# yeaR (Uncharacterized protein YeaR), Escherichia coli

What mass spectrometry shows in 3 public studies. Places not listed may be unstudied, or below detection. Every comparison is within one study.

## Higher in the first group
* human SNU-C5 colorectal cancer cells; EPEC-0 infection (2 h) vs uninfected: 7.1x (n=2)
* human SNU-C5 colorectal cancer cells; EPEC-1 infection (2 h) vs uninfected: 14x (n=2)
* human SNU-C5 colorectal cancer cells; EPEC-2 infection (2 h) vs uninfected: 19x (n=2)
* human SNU-C5 colorectal cancer cells; EPEC-1 TirAA infection (2 h) vs uninfected: 23x (n=2)

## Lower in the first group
* Escherichia coli clinical strain MS14384 cells; human serum vs RPMI medium, 2 h: 9.2x (n=6)

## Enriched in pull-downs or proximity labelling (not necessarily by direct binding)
* pull-downs from Escherichia coli MG1655 lysate with immobilized DXPS-ABP 1 adducts; DXPS-ABP 1 adduct pull-down vs biotin control: quantified only in DXPS bait (n=3, technical repeats)